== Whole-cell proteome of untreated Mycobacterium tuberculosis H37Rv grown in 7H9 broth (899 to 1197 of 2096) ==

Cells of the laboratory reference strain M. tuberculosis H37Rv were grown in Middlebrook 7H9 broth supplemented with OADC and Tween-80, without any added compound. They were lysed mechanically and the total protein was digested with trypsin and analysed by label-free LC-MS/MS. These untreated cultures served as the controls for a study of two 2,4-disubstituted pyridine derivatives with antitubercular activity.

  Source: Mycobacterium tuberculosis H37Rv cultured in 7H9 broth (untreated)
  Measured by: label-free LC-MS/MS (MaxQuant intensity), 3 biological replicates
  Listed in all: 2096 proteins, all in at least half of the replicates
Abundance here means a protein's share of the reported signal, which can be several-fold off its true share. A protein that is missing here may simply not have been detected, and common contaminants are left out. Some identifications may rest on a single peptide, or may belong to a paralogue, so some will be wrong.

rank	id	protein name	share (%)	seen in
899	Rv3777	Probable oxidoreductase	0.014	3/3
900	Rv0811c	Conserved protein	0.014	3/3
901	fadD7	Probable fatty-acid-CoA ligase FadD7 (fatty-acid-CoA synthetase) (fatty-acid-CoA synthase)	0.014	3/3
902	trpS	Tryptophan--tRNA ligase	0.014	3/3
903	hsaG	Propanal dehydrogenase (CoA-propanoylating)	0.014	3/3
904	pstB1	Phosphate import ATP-binding protein PstB 1	0.014	3/3
905	aroA	3-phosphoshikimate 1-carboxyvinyltransferase	0.014	3/3
906	lpqY	Trehalose-binding lipoprotein LpqY	0.014	3/3
907	eccE5	ESX-5 secretion system protein EccE5	0.014	3/3
908	Rv3626c	Hydrolase	0.014	3/3
909	Rv1215c	Conserved protein	0.014	3/3
910	rmlA	Glucose-1-phosphate thymidylyltransferase	0.014	3/3
911	Rv2230c	GTP cyclohydrolase 1 type 2 homolog	0.014	3/3
912	Rv1732c	Conserved protein	0.014	3/3
913	lprC	Possible lipoprotein LprC	0.014	3/3
914	vapB38	Putative antitoxin VapB38	0.014	3/3
915	cds1	L-cysteine desulfhydrase Cds1	0.014	3/3
916	Rv3519	Unknown protein	0.014	3/3
917	dnaA	Chromosomal replication initiator protein DnaA	0.014	3/3
918	pat	Aromatic amino acid aminotransferase	0.014	3/3
919	hsaA	Flavin-dependent monooxygenase, oxygenase subunit HsaA	0.014	3/3
920	lgt	Phosphatidylglycerol--prolipoprotein diacylglyceryl transferase	0.014	3/3
921	Rv2251	Possible flavoprotein	0.014	3/3
922	argB	Acetylglutamate kinase	0.014	3/3
923	mutA	Probable methylmalonyl-CoA mutase small subunit	0.014	3/3
924	pfkB	ATP-dependent 6-phosphofructokinase isozyme 2	0.014	3/3
925	ctpV	Probable copper-exporting P-type ATPase V	0.014	3/3
926	Rv0178	Probable conserved Mce associated membrane protein	0.014	3/3
927	disA	DNA integrity scanning protein DisA	0.014	3/3
928	thyX	Flavin-dependent thymidylate synthase	0.013	3/3
929	Rv0144	Probable transcriptional regulatory protein (possibly TetR-family)	0.013	3/3
930	Rv3038c	Conserved protein	0.013	3/3
931	Rv2129c	Probable oxidoreductase	0.013	3/3
932	icd-1	Isocitrate dehydrogenase [NADP] 1	0.013	3/3
933	pmmA	Probable phosphomannomutase PmmA (PMM) (phosphomannose mutase)	0.013	3/3
934	Rv0048c	Uncharacterized protein Rv0048c	0.013	3/3
935	recA	Protein RecA	0.013	3/3
936	dprE1	Decaprenylphosphoryl-beta-D-ribose oxidase	0.013	3/3
937	glnE	Bifunctional glutamine synthetase adenylyltransferase/adenylyl-removing enzyme	0.013	3/3
938	trkA	Trk system potassium uptake protein TrkA	0.013	3/3
939	Rv1339	Uncharacterized protein Rv1339	0.013	3/3
940	tesB2	Probable acyl-CoA thioesterase II TesB2 (TEII)	0.013	3/3
941	hsaC	Iron-dependent extradiol dioxygenase	0.013	3/3
942	Rv0634c	Possible glyoxalase II (hydroxyacylglutathione hydrolase) (GLX II)	0.013	3/3
943	Rv1106c	3 beta-hydroxysteroid dehydrogenase/Delta 5-->4-isomerase	0.013	3/3
944	Rv2603c	Probable transcriptional regulatory protein Rv2603c	0.013	3/3
945	Rv2141c	Conserved protein	0.013	3/3
946	dacB2	D-alanyl-D-alanine carboxypeptidase DacB2	0.013	3/3
947	cut6	Carboxylesterase/lipase Culp6	0.013	3/3
948	amiB2	Putative amidase AmiB2	0.013	3/3
949	Rv3786c	Uncharacterized protein Rv3786c	0.013	3/3
950	gpm2	Acid phosphatase	0.013	3/3
951	Rv0457c	Probable peptidase	0.013	3/3
952	Rv0927c	Uncharacterized oxidoreductase Rv0927c	0.013	3/3
953	bpoC	Putative non-heme bromoperoxidase BpoC	0.013	3/3
954	csd	Probable cysteine desulfurase	0.013	3/3
955	hisG	ATP phosphoribosyltransferase	0.013	3/3
956	ppm1	Bifunctional apolipoprotein N-acyltransferase/polyprenol monophosphomannose synthase	0.013	3/3
957	gabD1	Succinate-semialdehyde dehydrogenase [NADP(+)] 1	0.013	3/3
958	cwlM	N-acetylmuramoyl-L-alanine amidase CwlM	0.013	3/3
959	murI	Glutamate racemase	0.013	3/3
960	Rv0906	Uncharacterized protein Rv0906	0.013	3/3
961	Rv2067c	Uncharacterized protein Rv2067c	0.013	3/3
962	acyP	Acylphosphatase	0.013	3/3
963	echA15	Probable enoyl-CoA hydratase EchA15 (enoyl hydrase) (unsaturated acyl-CoA hydratase) (crotonase)	0.013	3/3
964	pstB2	Phosphate import ATP-binding protein PstB 2	0.013	3/3
965	fadH	Probable NADPH dependent 2	0.012	3/3
966	Rv2565	Uncharacterized NTE family protein Rv2565	0.012	3/3
967	accA1	Biotin-dependent 3-methylcrotonyl-coenzyme A carboxylase alpha1 subunit	0.012	3/3
968	Rv1072	Probable conserved transmembrane protein	0.012	3/3
969	zur	Zinc uptake regulation protein	0.012	3/3
970	Rv2696c	Conserved alanine and glycine and valine rich protein	0.012	3/3
971	Rv0308	Probable conserved integral membrane protein	0.012	3/3
972	Rv1276c	Uncharacterized protein Rv1276c	0.012	3/3
973	Rv0077c	Probable oxidoreductase	0.012	3/3
974	lipM	Probable carboxylic ester hydrolase LipM	0.012	3/3
975	drrA	Doxorubicin resistance ATP-binding protein DrrA	0.012	3/3
976	Rv0045c	Esterase Rv0045c	0.012	3/3
977	nrdR	Transcriptional repressor NrdR	0.012	3/3
978	Rv3304	Conserved protein	0.012	3/3
979	bioB	Biotin synthase	0.012	3/3
980	Rv1209	Conserved protein	0.012	3/3
981	amiA2	Putative amidase AmiA2	0.012	3/3
982	Rv1461	Iron-sulfur cluster assembly SufBD family protein Rv1461	0.012	3/3
983	proV	Possible osmoprotectant (glycine betaine/carnitine/choline/L-proline) transport ATP-binding protein ABC transporter ProV	0.012	3/3
984	secBL	SecB-like chaperone Rv1957	0.012	3/3
985	mce1F	Mce-family protein Mce1F	0.012	3/3
986	nusB	Transcription antitermination protein NusB	0.012	3/3
987	Rv1489	Conserved protein	0.012	3/3
988	Rv3633	Uncharacterized protein Rv3633	0.012	3/3
989	mfd	Transcription-repair-coupling factor	0.012	3/3
990	Rv3284	Uncharacterized SufE-like protein Rv3284	0.012	3/3
991	Rv0940c	Uncharacterized protein Rv0940c	0.012	3/3
992	Rv3818	Putative Rieske 2Fe-2S iron-sulfur protein Rv3818	0.012	3/3
993	lipG	Probable lipase/esterase LipG	0.012	3/3
994	pafB	Protein PafB	0.012	3/3
995	Rv2716	Uncharacterized protein Rv2716	0.012	3/3
996	Rv2531c	Probable amino acid decarboxylase	0.012	3/3
997	pks3	Probable polyketide beta-ketoacyl synthase Pks3	0.012	3/3
998	plsC		0.012	3/3
999	Rv2887	HTH-type transcriptional repressor Rv2887	0.012	3/3
1000	rmlC	dTDP-4-dehydrorhamnose 3,5-epimerase	0.012	3/3
1001	lipD	Probable lipase LipD	0.012	3/3
1002	pfkA	ATP-dependent 6-phosphofructokinase	0.012	3/3
1003	Rv1279	Uncharacterized GMC-type oxidoreductase Rv1279	0.012	3/3
1004	accA2	Probable acetyl-/propionyl-coenzyme A carboxylase alpha chain (alpha subunit) AccA2: biotin carboxylase + biotin carboxyl carrier protein (BCCP)	0.012	3/3
1005	espH	ESX-1 secretion-associated protein EspH	0.012	3/3
1006	eccA5	ESX-5 secretion system protein EccA5	0.012	3/3
1007	dus	Probable tRNA-dihydrouridine synthase	0.012	3/3
1008	Rv0464c	Conserved protein	0.011	3/3
1009	Rv0078A	Nucleotidyl transferase AbiEii/AbiGii toxin family protein	0.011	3/3
1010	ephF	Possible epoxide hydrolase EphF (epoxide hydratase) (arene-oxide hydratase)	0.011	3/3
1011	mscL	Large-conductance mechanosensitive channel	0.011	3/3
1012	Rv3057c	Probable short chain alcohol dehydrogenase/reductase	0.011	3/3
1013	Rv3863	Unknown alanine rich protein	0.011	3/3
1014	gpgP	Glucosyl-3-phosphoglycerate phosphatase	0.011	3/3
1015	hisB	Imidazoleglycerol-phosphate dehydratase	0.011	3/3
1016	murG	UDP-N-acetylglucosamine--N-acetylmuramyl-(pentapeptide) pyrophosphoryl-undecaprenol N-acetylglucosamine transferase	0.011	3/3
1017	Rv1523	Probable methyltransferase	0.011	3/3
1018	mctB	Copper transporter MctB	0.011	3/3
1019	Rv2568c	Uncharacterized protein Rv2568c	0.011	3/3
1020	pepE	Probable dipeptidase PepE	0.011	3/3
1021	xthA	Probable exodeoxyribonuclease III protein XthA (exonuclease III) (EXO III) (AP endonuclease VI)	0.011	3/3
1022	Rv2683	Conserved protein	0.011	3/3
1023	Rv2765	Probable alanine rich hydrolase	0.011	3/3
1024	hsaD	4,5:9,10-diseco-3-hydroxy-5,9,17-trioxoandrosta-1(10),2-diene-4-oate hydrolase	0.011	3/3
1025	bfr	Bacterioferritin BfrA	0.011	3/3
1026	ftsK	DNA translocase FtsK	0.011	3/3
1027	virR	Vesiculogenesis and immune response regulator	0.011	3/3
1028	Rv0140	Conserved protein	0.011	3/3
1029	aftB	Terminal beta-(1->2)-arabinofuranosyltransferase	0.011	3/3
1030	Rv0669c	Neutral ceramidase	0.011	3/3
1031	htpX	Protease HtpX homolog	0.011	3/3
1032	argD	Acetylornithine aminotransferase	0.011	3/3
1033	Rv3272	Probable fatty acyl-CoA transferase Rv3272	0.011	3/3
1034	prrB	Sensor-type histidine kinase PrrB	0.011	3/3
1035	Rv0196	Uncharacterized HTH-type transcriptional regulator Rv0196	0.011	3/3
1036	ddn	Deazaflavin-dependent nitroreductase	0.011	3/3
1037	blaC	Beta-lactamase	0.011	3/3
1038	Rv1444c	Unknown protein	0.011	3/3
1039	Rv3438	Conserved protein	0.011	3/3
1040	cwsA	Cell wall synthesis protein CwsA	0.011	3/3
1041	Rv3013	Conserved protein	0.011	3/3
1042	mcr	Alpha-methylacyl-CoA racemase	0.011	3/3
1043	galU		0.011	3/3
1044	Rv2632c	Uncharacterized protein Rv2632c	0.011	3/3
1045	rpmG2	Large ribosomal subunit protein bL33B	0.011	3/3
1046	hisF	Imidazole glycerol phosphate synthase subunit HisF	0.011	3/3
1047	hemB	Delta-aminolevulinic acid dehydratase	0.011	3/3
1048	Rv2203	Uncharacterized protein Rv2203	0.011	3/3
1049	Rv2402	Trehalase	0.011	3/3
1050	Rv3814c	Possible acyltransferase	0.011	3/3
1051	cyp140	Putative cytochrome P450 140	0.011	3/3
1052	Rv0992c	5-formyltetrahydrofolate cyclo-ligase	0.011	3/3
1053	treY	Putative maltooligosyl trehalose synthase	0.011	3/3
1054	corA	Possible magnesium and cobalt transport transmembrane protein CorA	0.011	3/3
1055	cdh	Probable CDP-diacylglycerol pyrophosphatase	0.011	3/3
1056	espG1	ESX-1 secretion-associated protein EspG1	0.011	3/3
1057	folP1	Dihydropteroate synthase	0.011	3/3
1058	fadD30	Probable long-chain-fatty-acid--AMP ligase FadD30	0.01	3/3
1059	Rv1377c	Putative transferase	0.01	3/3
1060	rimP	Ribosome maturation factor RimP	0.01	3/3
1061	Rv3015c	Cobalamin-independent methionine synthase MetE C-terminal/archaeal domain-containing protein	0.01	3/3
1062	pyrC	Dihydroorotase	0.01	3/3
1063	Rv1265	Uncharacterized protein Rv1265	0.01	3/3
1064	pgl	6-phosphogluconolactonase	0.01	3/3
1065	dut	Deoxyuridine 5'-triphosphate nucleotidohydrolase	0.01	3/3
1066	Rv2468c	Uncharacterized protein Rv2468c	0.01	3/3
1067	Rv1086	(2Z,6E)-farnesyl diphosphate synthase	0.01	3/3
1068	sigK	ECF RNA polymerase sigma factor SigK	0.01	3/3
1069	purN	Phosphoribosylglycinamide formyltransferase	0.01	3/3
1070	Rv0314c	Possible conserved membrane protein	0.01	2/3
1071	pgmA	Probable phosphoglucomutase PgmA (glucose phosphomutase) (PGM)	0.01	3/3
1072	accD1	Biotin-dependent 3-methylcrotonyl-coenzyme A carboxylase beta1 subunit	0.01	3/3
1073	Rv2751	Conserved protein	0.01	3/3
1074	Rv2556c	UPF0047 protein Rv2556c	0.01	3/3
1075	ponA1	Penicillin-binding protein 1A	0.01	3/3
1076	mce1D	Mce-family protein Mce1D	0.01	3/3
1077	Rv1697	Conserved hypothetical protein	0.01	3/3
1078	vapB27	Antitoxin VapB27	0.01	3/3
1079	atpB	ATP synthase subunit a	0.01	3/3
1080	msrB	Probable peptide methionine sulfoxide reductase MsrB (protein-methionine-R-oxide reductase) (peptide met(O) reductase)	0.01	3/3
1081	hsaF	4-hydroxy-2-oxohexanoate aldolase	0.01	3/3
1082	Rv3090	Protease Rv3090	0.01	3/3
1083	def	Peptide deformylase	0.01	3/3
1084	Rv3493c	Conserved hypothetical Mce associated alanine and valine rich protein	0.01	3/3
1085	Rv0759c	Uncharacterized HIT-like protein Rv0759c	0.0099	3/3
1086	gabT	4-aminobutyrate aminotransferase	0.0099	3/3
1087	serB1	Phosphoserine phosphatase SerB1	0.0099	3/3
1088	esxL	ESAT-6-like protein EsxL	0.0099	3/3
1089	nrnA	Bifunctional oligoribonuclease and PAP phosphatase NrnA	0.0099	3/3
1090	apa	Alanine and proline-rich secreted protein Apa	0.0098	3/3
1091	argH	Argininosuccinate lyase	0.0098	3/3
1092	rsfB	Anti-sigma-F factor antagonist RsfB	0.0098	3/3
1093	Rv0686	Probable membrane protein	0.0097	3/3
1094	tyrS	Tyrosine--tRNA ligase	0.0097	3/3
1095	ispH2	4-hydroxy-3-methylbut-2-enyl diphosphate reductase 2	0.0097	3/3
1096	pncB2	Nicotinate phosphoribosyltransferase pncB2	0.0097	3/3
1097	Rv0332	Conserved protein	0.0096	3/3
1098	tyrA	Prephenate dehydrogenase	0.0096	3/3
1099	Rv1363c	Uncharacterized protein Rv1363c	0.0096	3/3
1100	lepA	Elongation factor 4	0.0096	3/3
1101	Rv1722	Possible carboxylase	0.0096	3/3
1102	glnB	Nitrogen regulatory protein P-II	0.0096	2/3
1103	mtrB	Sensor histidine kinase MtrB	0.0096	3/3
1104	Rv2750	Uncharacterized oxidoreductase Rv2750	0.0095	3/3
1105	php	Phosphotriesterase homology protein	0.0095	3/3
1106	otsB	Trehalose-phosphate phosphatase	0.0095	2/3
1107	glpQ2	Probable glycerophosphodiester phosphodiesterase 2	0.0095	3/3
1108	Rv2035	Conserved hypothetical protein	0.0095	3/3
1109	Rv3210c	Conserved protein	0.0095	3/3
1110	Rv1540	Uncharacterized RNA pseudouridine synthase Rv1540	0.0094	3/3
1111	dyp	Dye-decolorizing peroxidase	0.0093	3/3
1112	fadE22	Probable acyl-CoA dehydrogenase FadE22	0.0093	3/3
1113	Rv0052	Conserved protein	0.0093	3/3
1114	fabH	Mycobacterial beta-ketoacyl-[acyl-carrier-protein] synthase III	0.0093	3/3
1115	glnH	Probable glutamine-binding lipoprotein GlnH (GLNBP)	0.0092	3/3
1116	lpqW	Probable monoacyl phosphatidylinositol tetramannoside-binding protein LpqW	0.0092	3/3
1117	Rv0794c	Probable oxidoreductase	0.0092	3/3
1118	cobQ2	Possible cobyric acid synthase CobQ2	0.0092	3/3
1119	fadE16	Possible acyl-CoA dehydrogenase FadE16	0.0091	3/3
1120	mce1B	Mce-family protein Mce1B	0.0091	3/3
1121	lat	L-lysine-epsilon aminotransferase	0.0091	3/3
1122	sigG	ECF RNA polymerase sigma factor SigG	0.0091	3/3
1123	Rv2405	Conserved protein	0.009	3/3
1124	Rv1684	Conserved hypothetical protein	0.009	3/3
1125	Rv1421	Nucleotide-binding protein Rv1421	0.0089	3/3
1126	fadE35	Probable acyl-CoA dehydrogenase FadE35	0.0089	3/3
1127	Rv3041c	Probable conserved ATP-binding protein ABC transporter	0.0089	3/3
1128	Rv1496	Probable GTPase Rv1496	0.0089	3/3
1129	pafC	Protein PafC	0.0088	3/3
1130	mce1C	Mce-family protein Mce1C	0.0088	3/3
1131	secD	Protein translocase subunit SecD	0.0088	3/3
1132	Rv3095	Uncharacterized HTH-type transcriptional regulator Rv3095	0.0088	3/3
1133	Rv0081	Uncharacterized HTH-type transcriptional regulator Rv0081	0.0088	3/3
1134	mmpS3	Probable transport accessory protein MmpS3	0.0088	3/3
1135	Rv0756c	Unknown protein	0.0088	3/3
1136	Rv2260	Conserved hypothetical protein	0.0087	3/3
1137	espC	ESX-1 secretion-associated protein EspC	0.0087	2/3
1138	fbiC	FO synthase	0.0087	3/3
1139	Rv3672c	Nudix hydrolase domain-containing protein	0.0087	3/3
1140	Rv0538	Possible conserved membrane protein	0.0087	3/3
1141	cysNC	Bifunctional enzyme CysN/CysC	0.0087	3/3
1142	Rv0199	Probable conserved membrane protein	0.0087	3/3
1143	gpsA2	Glycerol-3-phosphate dehydrogenase [NAD(P)+] 2	0.0087	3/3
1144	Rv0072	Uncharacterized ABC transporter permease Rv0072	0.0087	3/3
1145	Rv2212	Uncharacterized protein Rv2212	0.0086	3/3
1146	mshD	Mycothiol acetyltransferase	0.0086	3/3
1147	trpG	Anthranilate synthase component 2	0.0086	3/3
1148	Rv3342	Uncharacterized methyltransferase Rv3342	0.0086	3/3
1149	Rv3819	Unknown protein	0.0086	3/3
1150	orn	Oligoribonuclease	0.0086	3/3
1151	mbtI	Salicylate synthase	0.0085	3/3
1152	Rv3627c	Carboxypeptidase Rv3627c	0.0085	3/3
1153	bsaP	Biotin synthase auxiliary protein	0.0085	3/3
1154	Rv2844	Conserved alanine rich protein	0.0084	3/3
1155	nagA	Probable N-acetylglucosamine-6-phosphate deacetylase NagA (GlcNAc 6-P deacetylase)	0.0084	3/3
1156	Rv2609c	Probable conserved membrane protein	0.0084	3/3
1157	ppnK	NAD kinase	0.0084	3/3
1158	Rv0862c	Conserved protein	0.0084	3/3
1159	Rv3194c	Possible conserved secreted protein	0.0084	3/3
1160	Rv3213c	Possible SOJ/para-related protein	0.0084	3/3
1161	Rv1060	Unknown protein	0.0084	3/3
1162	Rv1719	HTH-type transcriptional regulator Rv1719	0.0083	3/3
1163	panC	Pantothenate synthetase	0.0083	3/3
1164	rnc	Ribonuclease 3	0.0083	3/3
1165	scoB	Probable succinyl-CoA:3-ketoacid coenzyme A transferase subunit B	0.0083	2/3
1166	ispD	2-C-methyl-D-erythritol 4-phosphate cytidylyltransferase	0.0083	3/3
1167	uvrD1	ATP-dependent DNA helicase UvrD1	0.0083	3/3
1168	Rv3404c	dTDP-4-amino-4,6-dideoxyglucose formyltransferase	0.0083	3/3
1169	Rv3237c	Conserved protein	0.0083	3/3
1170	metH	Methionine synthase	0.0082	3/3
1171	scoA	Probable succinyl-CoA:3-ketoacid coenzyme A transferase subunit A	0.0082	3/3
1172	nadB	L-aspartate oxidase	0.0082	3/3
1173	ftsQ	Cell division protein FtsQ	0.0082	3/3
1174	Rv1830	Uncharacterized HTH-type transcriptional regulator Rv1830	0.0082	3/3
1175	fmt	Methionyl-tRNA formyltransferase	0.0082	3/3
1176	echA17	Probable enoyl-CoA hydratase EchA17	0.0081	3/3
1177	nuoM	NADH-quinone oxidoreductase subunit M	0.0081	3/3
1178	Rv0331	Possible dehydrogenase/reductase	0.0081	3/3
1179	mycP5	Mycosin-5	0.0081	3/3
1180	sigD	ECF RNA polymerase sigma factor SigD	0.0081	3/3
1181	mmpL7	Phthiocerol dimycocerosate exporter MmpL7	0.008	3/3
1182	menD	2-succinyl-5-enolpyruvyl-6-hydroxy-3-cyclohexene-1-carboxylate synthase	0.008	3/3
1183	ansA	L-asparaginase	0.008	3/3
1184	Rv0216	Double hotdog hydratase	0.0079	3/3
1185	psd	Phosphatidylserine decarboxylase proenzyme	0.0079	3/3
1186	Rv2694c	Conserved protein	0.0079	3/3
1187	Rv2681	Conserved hypothetical alanine rich protein	0.0079	3/3
1188	Rv3218	Conserved protein	0.0079	3/3
1189	ppx1	Exopolyphosphatase 1	0.0079	3/3
1190	Rv0123	Unknown protein	0.0078	3/3
1191	Rv1126c	Conserved protein	0.0078	3/3
1192	Rv1481	UPF0353 protein Rv1481	0.0078	3/3
1193	zwf1	Glucose-6-phosphate 1-dehydrogenase 1	0.0078	3/3
1194	Rv0484c	Uncharacterized oxidoreductase Rv0484c	0.0078	3/3
1195	bkdA	3-methyl-2-oxobutanoate dehydrogenase subunit alpha	0.0078	3/3
1196	Rv2850c	Uncharacterized protein Rv2850c	0.0078	3/3
1197	ndhA	Type II NADH:quinone oxidoreductase NdhA	0.0078	3/3